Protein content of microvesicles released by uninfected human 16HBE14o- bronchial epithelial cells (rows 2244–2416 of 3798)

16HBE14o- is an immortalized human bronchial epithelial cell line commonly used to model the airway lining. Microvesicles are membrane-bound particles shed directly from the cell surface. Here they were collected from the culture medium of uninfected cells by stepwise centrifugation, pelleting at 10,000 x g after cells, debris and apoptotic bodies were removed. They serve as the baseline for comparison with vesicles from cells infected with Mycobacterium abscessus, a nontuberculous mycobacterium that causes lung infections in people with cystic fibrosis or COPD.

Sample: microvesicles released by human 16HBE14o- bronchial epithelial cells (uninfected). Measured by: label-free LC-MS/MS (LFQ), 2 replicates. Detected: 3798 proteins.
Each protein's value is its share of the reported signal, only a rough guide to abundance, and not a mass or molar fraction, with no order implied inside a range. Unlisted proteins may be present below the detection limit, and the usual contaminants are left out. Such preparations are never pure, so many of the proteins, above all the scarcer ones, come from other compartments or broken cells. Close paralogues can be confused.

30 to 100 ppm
• Iron-sulfur clusters transporter ABCB7, mitochondrial (ABCB7) [O75027]: annotated in: mitochondrion
• Abl interactor 1 (ABI1) [Q8IZP0]: annotated in: cytoplasm and nucleus
• Adipose-secreted signaling protein (ADISSP) [Q9GZN8]: annotated in: secreted
• Adenylosuccinate lyase (ADSL) [P30566]
• Glycogen debranching enzyme (AGL) [P35573]: annotated in: cytoplasm
• Alkaline phosphatase, placental type (ALPP/ALPG) [P05187]: annotated in: cell membrane
• Ankyrin repeat and LEM domain-containing protein 2 (ANKLE2) [Q86XL3]: annotated in: endoplasmic reticulum
• AP-3 complex subunit mu-1 (AP3M1) [Q9Y2T2]: annotated in: Golgi and cytoplasmic vesicle membrane
• AP-3 complex subunit sigma-1 (AP3S1) [Q92572]: annotated in: Golgi and cytoplasmic vesicle membrane
• Apoptosis inhibitor 5 (API5) [Q9BZZ5]: annotated in: nucleus and cytoplasm
• DNA dC->dU-editing enzyme APOBEC-3B (APOBEC3B) [Q9UH17]: annotated in: nucleus
• ADP-ribosylation factor-like protein 3 (ARL3) [P36405]: annotated in: Golgi and cytoplasm
• Plasma membrane calcium-transporting ATPase 1 (ATP2B1) [P20020]: annotated in: cell membrane and basolateral cell membrane
• BRISC and BRCA1-A complex member 1 (BABAM1) [Q9NWV8]: annotated in: cytoplasm and nucleus
• B-cell receptor-associated protein 29 (BCAP29) [Q9UHQ4]: annotated in: endoplasmic reticulum
• Pre-mRNA-splicing factor SPF27 (BCAS2) [O75934]: annotated in: nucleus and nucleolus
• Branched-chain-amino-acid aminotransferase, cytosolic (BCAT1) [P54687]: annotated in: cytoplasm
• Branched-chain-amino-acid aminotransferase, mitochondrial (BCAT2) [O15382]: annotated in: mitochondrion
• 2-oxoisovalerate dehydrogenase subunit alpha, mitochondrial (BCKDHA) [P12694]: annotated in: mitochondrion
• 2-oxoisovalerate dehydrogenase subunit beta, mitochondrial (BCKDHB) [P21953]: annotated in: mitochondrion
• D-beta-hydroxybutyrate dehydrogenase, mitochondrial (BDH1) [Q02338]: annotated in: mitochondrion
• Transcription factor BTF3 homolog 4 (BTF3L4) [Q96K17]
• Calcium/calmodulin-dependent protein kinase type II subunit gamma (CAMK2G) [Q13555]: annotated in: sarcoplasmic reticulum membrane
• Soluble calcium-activated nucleotidase 1 (CANT1) [Q8WVQ1]: annotated in: endoplasmic reticulum and Golgi
• Complement decay-accelerating factor (CD55) [P08174]: annotated in: cell membrane and secreted
• Cyclin-dependent kinase 5 (CDK5) [Q00535]: annotated in: cytoplasm and nucleus
• Phosphatidate cytidylyltransferase 2 (CDS2) [O95674]: annotated in: endoplasmic reticulum
• Chromatin target of PRMT1 protein (CHTOP) [Q9Y3Y2]: annotated in: nucleus and nucleolus
• Protein CIP2A (CIP2A) [Q8TCG1]: annotated in: cytoplasm and chromosome
• Clusterin (CLU) [P10909]: annotated in: secreted and cytoplasm
• Conserved oligomeric Golgi complex subunit 6 (COG6) [Q9Y2V7]: annotated in: Golgi
• Coatomer subunit gamma-2 (COPG2) [Q9UBF2]: annotated in: cytoplasm and cytosol
• COP9 signalosome complex subunit 7a (COPS7A) [Q9UBW8]: annotated in: cytoplasm and nucleus
• Cleavage and polyadenylation specificity factor subunit 1 (CPSF1) [Q10570]: annotated in: nucleus and nucleoplasm
• Crooked neck-like protein 1 (CRNKL1) [Q9BZJ0]: annotated in: nucleus
• Cullin-1 (CUL1) [Q13616]
• Cullin-4A (CUL4A) [Q13619]
• Protein CutA (CUTA) [O60888]
• Cytochrome b5 (CYB5A) [P00167]: annotated in: endoplasmic reticulum and microsome membrane
• Deoxycytidylate deaminase (DCTD) [P32321]
• dCTP pyrophosphatase 1 (DCTPP1) [Q9H773]: annotated in: mitochondrion and nucleus
• ATP-dependent RNA helicase DDX42 (DDX42) [Q86XP3]: annotated in: cytoplasm and nucleus
• ATP-dependent RNA helicase DDX50 (DDX50) [Q9BQ39]: annotated in: nucleus and nucleolus
• Probable ATP-dependent RNA helicase DDX52 (DDX52) [Q9Y2R4]: annotated in: nucleus and nucleolus
• ATP-dependent RNA helicase DHX29 (DHX29) [Q7Z478]: annotated in: cytoplasm
• ATP-dependent DNA/RNA helicase DHX36 (DHX36) [Q9H2U1]: annotated in: nucleus and cytoplasm
• DnaJ homolog subfamily C member 10 (DNAJC10) [Q8IXB1]: annotated in: endoplasmic reticulum
• DnaJ homolog subfamily C member 13 (DNAJC13) [O75165]: annotated in: early endosome and early endosome membrane
• Dolichyldiphosphatase 1 (DOLPP1) [Q86YN1]: annotated in: endoplasmic reticulum
• Developmentally-regulated GTP-binding protein 2 (DRG2) [P55039]: annotated in: nucleus and cytoplasm
• Dual specificity protein phosphatase 3 (DUSP3) [P51452]: annotated in: nucleus and cytoplasm
• Translation initiation factor eIF2B subunit alpha (EIF2B1) [Q14232]: annotated in: cytoplasm and cytosol
• Exosome complex component RRP46 (EXOSC5) [Q9NQT4]: annotated in: nucleus and nucleolus
• Fanconi anemia group I protein (FANCI) [Q9NVI1]: annotated in: nucleus and cytoplasm
• Pre-mRNA 3'-end-processing factor FIP1 (FIP1L1) [Q6UN15]: annotated in: nucleus
• Fibronectin type III domain-containing protein 3B (FNDC3B) [Q53EP0]: annotated in: membrane
• Alpha-(1,6)-fucosyltransferase (FUT8) [Q9BYC5]: annotated in: Golgi
• GTPase-activating protein and VPS9 domain-containing protein 1 (GAPVD1) [Q14C86]: annotated in: membrane and endosome
• Lysosomal acid glucosylceramidase (GBA1) [P04062]: annotated in: lysosome
• Lysophospholipase D GDPD3 (GDPD3) [Q7L5L3]: annotated in: membrane and cytoplasm
• ATPase GET3 (GET3) [O43681]: annotated in: cytoplasm and endoplasmic reticulum
• Golgi to ER traffic protein 4 homolog (GET4) [Q7L5D6]: annotated in: cytoplasm and cytosol
• Guanine nucleotide-binding protein subunit alpha-11 (GNA11) [P29992]: annotated in: cell membrane and cytoplasm
• Golgin subfamily A member 3 (GOLGA3) [Q08378]: annotated in: cytoplasm and Golgi
• Golgi integral membrane protein 4 (GOLIM4) [O00461]: annotated in: Golgi and endosome membrane
• Glutathione peroxidase 1 (GPX1) [P07203]: annotated in: cytoplasm and mitochondrion
• General transcription factor 3C polypeptide 1 (GTF3C1) [Q12789]: annotated in: nucleus
• Guanylate kinase (GUK1) [Q16774]: annotated in: photoreceptor inner segment and cytoplasm
• Histidine--tRNA ligase, cytoplasmic (HARS1) [P12081]: annotated in: cytoplasm
• 5'-deoxynucleotidase HDDC2 (HDDC2) [Q7Z4H3]
• 3 beta-hydroxysteroid dehydrogenase/Delta 5-->4-isomerase type 1 (HSD3B1/HSD3B2) [P14060]: annotated in: endoplasmic reticulum and mitochondrion
• Insulin-degrading enzyme (IDE) [P14735]: annotated in: cytoplasm and cytosol
• Intraflagellar transport protein 25 homolog (IFT25) [Q9Y547]: annotated in: cell projection and cilium
• Intraflagellar transport protein 27 homolog (IFT27) [Q9BW83]: annotated in: cell projection and cilium
• U3 small nucleolar ribonucleoprotein protein IMP3 (IMP3) [Q9NV31]: annotated in: nucleus and nucleolus
• Interferon regulatory factor 6 (IRF6) [O14896]: annotated in: nucleus and cytoplasm
• E3 ubiquitin-protein ligase Itchy homolog (ITCH) [Q96J02]: annotated in: cell membrane and cytoplasm
• Lysine-specific demethylase 2A (KDM2A) [Q9Y2K7]: annotated in: nucleus and nucleoplasm
• Chromosome-associated kinesin KIF4A (KIF4A) [O95239]: annotated in: nucleus and cytoplasm
• Kinetochore-associated protein 1 (KNTC1) [P50748]: annotated in: cytoplasm and nucleus
• KRR1 small subunit processome component homolog (KRR1) [Q13601]: annotated in: nucleus and nucleolus
• Serine beta-lactamase-like protein LACTB, mitochondrial (LACTB) [P83111]: annotated in: mitochondrion
• Ragulator complex protein LAMTOR3 (LAMTOR3) [Q9UHA4]: annotated in: late endosome membrane
• Galectin-3 (LGALS3) [P17931]: annotated in: cytoplasm and nucleus
• U6 snRNA-associated Sm-like protein LSm8 (LSM8) [O95777]: annotated in: nucleus
• Tyrosine-protein kinase Lyn (LYN) [P07948]: annotated in: cell membrane and nucleus
• Core histone macro-H2A.2 (MACROH2A2) [Q9P0M6]: annotated in: nucleus and chromosome
• Mitogen-activated protein kinase 3 (MAPK3) [P27361]: annotated in: cytoplasm and nucleus
• Mitochondrial calcium uniporter regulator 1 (MCUR1) [Q96AQ8]: annotated in: mitochondrion
• rRNA methyltransferase 3, mitochondrial (MRM3) [Q9HC36]: annotated in: mitochondrion
• Large ribosomal subunit protein bL17m (MRPL17) [Q9NRX2]: annotated in: mitochondrion
• Large ribosomal subunit protein mL41 (MRPL41) [Q8IXM3]: annotated in: mitochondrion
• Large ribosomal subunit protein mL66 (MRPS18A) [Q9NVS2]: annotated in: mitochondrion
• Small ribosomal subunit protein bS21m (MRPS21) [P82921]: annotated in: mitochondrion
• Small ribosomal subunit protein mS26 (MRPS26) [Q9BYN8]: annotated in: mitochondrion
• Small ribosomal subunit protein bS1m (MRPS28) [Q9Y2Q9]: annotated in: mitochondrion
• Small ribosomal subunit protein bS6m (MRPS6) [P82932]: annotated in: mitochondrion
• Unconventional myosin-XVIIIa (MYO18A) [Q92614]: annotated in: Golgi and cytoplasm
• NAD kinase 2, mitochondrial (NADK2) [Q4G0N4]: annotated in: mitochondrion
• NEDD8-activating enzyme E1 regulatory subunit (NAE1) [Q13564]: annotated in: cell membrane
• Gamma-soluble NSF attachment protein (NAPG) [Q99747]: annotated in: membrane and Golgi
• Nicotinate phosphoribosyltransferase (NAPRT) [Q6XQN6]: annotated in: cytoplasm and cytosol
• Condensin-2 complex subunit D3 (NCAPD3) [P42695]: annotated in: nucleus
• Nucleoporin NDC1 (NDC1) [Q9BTX1]: annotated in: nucleus and nuclear pore complex
• NADH dehydrogenase [ubiquinone] 1 beta subcomplex subunit 6 (NDUFB6) [O95139]: annotated in: mitochondrion
• NF-X1-type zinc finger protein NFXL1 (NFXL1) [Q6ZNB6]: annotated in: membrane
• Nucleolar complex protein 4 homolog (NOC4L) [Q9BVI4]: annotated in: nucleus and nucleolus
• Oxidized purine nucleoside triphosphate hydrolase (NUDT1) [P36639]: annotated in: cytoplasm and cytosol
• Bis(5'-nucleosyl)-tetraphosphatase [asymmetrical] (NUDT2) [P50583]
• ADP-sugar pyrophosphatase (NUDT5) [Q9UKK9]: annotated in: nucleus
• Partitioning defective 6 homolog beta (PARD6B) [Q9BYG5]: annotated in: cytoplasm and cell membrane
• GPI-anchor transamidase component PIGU (PIGU) [Q9H490]: annotated in: endoplasmic reticulum
• Peptidyl-prolyl cis-trans isomerase NIMA-interacting 1 (PIN1) [Q13526]: annotated in: nucleus and cytoplasm
• Xaa-Arg dipeptidase (PM20D2) [Q8IYS1]
• DNA polymerase alpha subunit B (POLA2) [Q14181]: annotated in: nucleus
• DNA-directed RNA polymerase II subunit RPB3 (POLR2C) [P19387]: annotated in: nucleus
• DNA-directed RNA polymerase III subunit RPC2 (POLR3B) [Q9NW08]: annotated in: nucleus and cytoplasm
• Peptidyl-prolyl cis-trans isomerase-like 4 (PPIL4) [Q8WUA2]: annotated in: nucleus
• RelA-associated inhibitor (PPP1R13L) [Q8WUF5]: annotated in: cytoplasm and nucleus
• Nuclear inhibitor of protein phosphatase 1 (PPP1R8) [Q12972]: annotated in: nucleus and cytoplasm
• Serine/threonine-protein phosphatase 2A 56 kDa regulatory subunit gamma isoform (PPP2R5C) [Q13362]: annotated in: nucleus and chromosome
• Serine/threonine-protein phosphatase 2A 56 kDa regulatory subunit epsilon isoform (PPP2R5E) [Q16537]: annotated in: cytoplasm
• Protein PRRC1 (PRRC1) [Q96M27]: annotated in: Golgi and cytoplasm
• Proteasome inhibitor PI31 subunit (PSMF1) [Q92530]: annotated in: cytoplasm and endoplasmic reticulum
• Proteasome assembly chaperone 1 (PSMG1) [O95456]: annotated in: cytoplasm and endoplasmic reticulum
• Phosphatidylserine synthase 1 (PTDSS1) [P48651]: annotated in: endoplasmic reticulum
• Pseudouridylate synthase 7 homolog (PUS7) [Q96PZ0]: annotated in: nucleus
• Pyrroline-5-carboxylate reductase 3 (PYCR3) [Q53H96]: annotated in: cytoplasm
• Rab3 GTPase-activating protein non-catalytic subunit (RAB3GAP2) [Q9H2M9]: annotated in: cytoplasm and endoplasmic reticulum
• Ras-related protein Rab-6D (RAB6D) [Q53S08]
• Ran-binding protein 9 (RANBP9) [Q96S59]: annotated in: cytoplasm and nucleus
• Ras-related protein Rap-2c (RAP2C) [Q9Y3L5]: annotated in: cytoplasm and recycling endosome membrane
• RNA-binding protein 3 (RBM3) [P98179]: annotated in: nucleus and cytoplasm
• mRNA cap guanine-N(7) methyltransferase (RNMT) [O43148]: annotated in: nucleus
• Ribosomal protein uL30-like (RPL7L1) [Q6DKI1]
• Ribonuclease P protein subunit p30 (RPP30) [P78346]: annotated in: nucleus and nucleolus
• Ras-related GTP-binding protein C (RRAGC/RRAGD) [Q9HB90]: annotated in: cytoplasm and nucleus
• Sterile alpha motif domain-containing protein 9 (SAMD9) [Q5K651]: annotated in: cytoplasm
• U4/U6.U5 tri-snRNP-associated protein 1 (SART1) [O43290]: annotated in: nucleus
• Protein scribble homolog (SCRIB) [Q14160]: annotated in: cell membrane and cell junction
• Succinate dehydrogenase cytochrome b560 subunit, mitochondrial (SDHC) [Q99643]: annotated in: mitochondrion
• Protein transport protein Sec16A (SEC16A) [O15027]: annotated in: endoplasmic reticulum and Golgi
• SHC SH2 domain-binding protein 1 (SHCBP1) [Q8NEM2]: annotated in: midbody and cytoplasm
• Mitochondrial dicarboxylate carrier (SLC25A10) [Q9UBX3]: annotated in: mitochondrion
• Proton-coupled zinc antiporter SLC30A1 (SLC30A1) [Q9Y6M5]: annotated in: cell membrane and basolateral cell membrane
• Survival motor neuron protein (SMN1) [Q16637]: annotated in: nucleus and gem
• Kunitz-type protease inhibitor 1 (SPINT1) [O43278]: annotated in: secreted and cytoplasm
• RNA polymerase II subunit A C-terminal domain phosphatase SSU72 (SSU72) [Q9NP77]: annotated in: nucleus and cytoplasm
• Starch-binding domain-containing protein 1 (STBD1) [O95210]: annotated in: preautophagosomal structure membrane and endoplasmic reticulum
• Inactive C-alpha-formylglycine-generating enzyme 2 (SUMF2) [Q8NBJ7]: annotated in: endoplasmic reticulum
• Small ubiquitin-related modifier 1 (SUMO1) [P63165]: annotated in: nucleus and cytoplasm
• Symplekin (SYMPK) [Q92797]: annotated in: cytoplasm and cytoskeleton
• Translation machinery-associated protein 16 (TMA16) [Q96EY4]: annotated in: nucleus
• Transmembrane protein 214 (TMEM214) [Q6NUQ4]: annotated in: endoplasmic reticulum
• Transmembrane protein 41A (TMEM41A) [Q96HV5]: annotated in: membrane
• Trophoblast glycoprotein (TPBG) [Q13641]: annotated in: cell membrane
• Tripartite motif-containing protein 26 (TRIM26) [Q12899]: annotated in: cytoplasm and nucleus
• Tetraspanin-6 (TSPAN6) [O43657]: annotated in: membrane
• Tetratricopeptide repeat protein 1 (TTC1) [Q99614]
• Tetratricopeptide repeat protein 9C (TTC9C) [Q8N5M4]
• Thioredoxin, mitochondrial (TXN2) [Q99757]: annotated in: mitochondrion
• Ubiquitin-conjugating enzyme E2 E2 (UBE2E2/UBE2E3) [Q96LR5]
• Ubiquitin-conjugating enzyme E2 Z (UBE2Z) [Q9H832]: annotated in: cytoplasm and nucleus
• Uroplakin-1b (UPK1B) [O75841]: annotated in: membrane
• U3 small nucleolar RNA-associated protein 15 homolog (UTP15) [Q8TED0]: annotated in: nucleus and nucleolus
• Small subunit processome component 20 homolog (UTP20) [O75691]: annotated in: nucleus and nucleolus
• U3 small nucleolar RNA-associated protein 6 homolog (UTP6) [Q9NYH9]: annotated in: nucleus and nucleolus
• Vacuolar protein-sorting-associated protein 25 (VPS25) [Q9BRG1]: annotated in: cytoplasm and endosome membrane
• WW domain-binding protein 11 (WBP11) [Q9Y2W2]: annotated in: nucleus and cytoplasm
• WD repeat-containing protein 26 (WDR26) [Q9H7D7]: annotated in: cytoplasm and nucleus
• WD repeat-containing protein 82 (WDR82) [Q6UXN9]: annotated in: nucleus and chromosome
• Protein YIF1A (YIF1A) [O95070]: annotated in: endoplasmic reticulum and Golgi
• Zinc finger CCCH domain-containing protein 18 (ZC3H18) [Q86VM9]: annotated in: nucleus